## Proteins of Macrobrachium tenellum eggs across early and late initial development

Eggs of the freshwater prawn Macrobrachium tenellum were sampled at early and late stages of initial embryonic development and analysed together. Crustacean eggs are packed with yolk, built mainly from vitellogenin, a lipoprotein that the mother makes and deposits in the oocyte and that the embryo digests as it grows. The species has few sequences of its own, so proteins were identified by matching to sequences from related Macrobrachium prawns such as M. rosenbergii and M. nipponense.

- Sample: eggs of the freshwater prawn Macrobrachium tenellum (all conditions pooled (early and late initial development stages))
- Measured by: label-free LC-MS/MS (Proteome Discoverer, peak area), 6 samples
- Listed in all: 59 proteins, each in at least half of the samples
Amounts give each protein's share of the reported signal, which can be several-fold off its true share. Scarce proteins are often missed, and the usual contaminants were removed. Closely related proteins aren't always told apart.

Id	Protein name	Abundance (ppm)	Detected in
Macr-Vg	Vitellogenin	480000	6/6
A0A0E3JBN6	Vitellogenin	290000	6/6
F5CEX2	Hemocyanin	73000	6/6
M4IQR3	Hemocyanin subunit 1	39000	6/6
Q58ZF3	Beta-actin	24000	6/6
A0A0A0PM26	Hemocyanin	19000	6/6
DDX39	DEAD(Asp-Glu-Ala-Asp) box polypeptide 39	11000	6/6
h3	Histone 3	6700	6/6
H4	Histone H4	6100	6/6
AK1	Arginine kinase 1	6100	6/6
ANT	Adenine nucleotide translocase	4900	4/6
A0A088BES7	Elongation factor 1-alpha	4600	6/6
A0A0B4L994	Peroxiredoxin	4300	6/6
R4JXM8	Enolase	2300	5/6
hist2	Histone H2A	2300	3/6
ACBP	Acyl-CoA-binding protein	1900	5/6
ran	GTP-binding nuclear protein	1900	6/6
R9WWY0	Nucleoside diphosphate kinase	1700	6/6
G0Z048	Cytosolic manganese superoxide dismutase	1700	6/6
A0A0A6ZEG8	Heat shock protein 70	1600	6/6
V5NBV4	Tropomyosin Mac r 1.0101	1400	3/6
CAT-D	Cathepsin-D	1400	6/6
GDH	Glutamate dehydrogenase	1400	6/6
his1	Histone 1	1300	3/6
E5DHS2	Heat shock protein 90	1100	6/6
A0A140AZ37	Malate dehydrogenase	1100	4/6
M9UTQ1	Glutathione S-transferases	1000	6/6
I1SSS7	Cathepsin L	990	5/6
A0A0S1Z3D5	Sodium-potassium adenosine triphosphatase	990	4/6
J9PNK3	Chaperonin	970	5/6
Q6S4R6	Heat shock protein 70	950	6/6
B0LSR6	Ferritin	880	6/6
A0A0B4UC48	Rab6A	870	6/6
G9BRM2	Apoptosis inhibitor	780	4/6
A4Z4V4	Crustacyanin-like lipocalin	710	3/6
A0A140AZ38	Pyruvate kinase	650	6/6
H9BC94	Fatty acid binding protein 10	500	3/6
hsp60	Heat shock protein 60	480	4/6
A0A0B4UBV8	Rab1A	400	6/6
A0A0B4UBB1	Rab11A	370	6/6
A0A088BEN6	Glyceraldehyde-3-phosphate dehydrogenase	300	5/6
A0A0B4UBA7	small monomeric GTPase	270	5/6
A0A0B4UCH1	Rab7A	260	5/6
COX2	Cytochrome c oxidase subunit 2	250	3/6
B5A8X6	Mitochondrial ATP synthase F chain	250	4/6
A0A168SIW1	Nucleoside diphosphate kinase	250	4/6
A0A0U1W4T3	Putative clotting protein	210	4/6
A0T1M1	Alpha-2-macroglobulin	200	3/6
hsp90	Heat shock protein 90	200	3/6
A0A193CGZ5	ATP-dependent 6-phosphofructokinase	190	3/6
W6E8R7	Slow-tonic S2 tropomyosin	180	3/6
A0A0B4UBW3	Rab10	150	3/6
Q3Y596	Superoxide dismutase	130	4/6
I6LTQ0	Mitochondrial prohibitin	120	4/6
A0A140AZ39	Pyruvate carboxylase subunit B	100	3/6
G4XX74	PL10-like protein	71	3/6
DDX5	DEAD(Asp-Glu-Ala-Asp) box polypeptide 5	68	4/6
sxl1	Sex-lethal 1	64	3/6
A0A126TKR7	Elongation factor 1 alpha	28	3/6

Vitellogenin entries dominate, as expected for yolk-laden eggs, and hemocyanin subunits follow. Hemocyanin is known to be deposited in crustacean oocytes and eggs. Values are shares of total intensity in the pooled samples, not absolute amounts. Names come from related prawn species, which favours well-characterised proteins, so some identifications may stand for close homologues.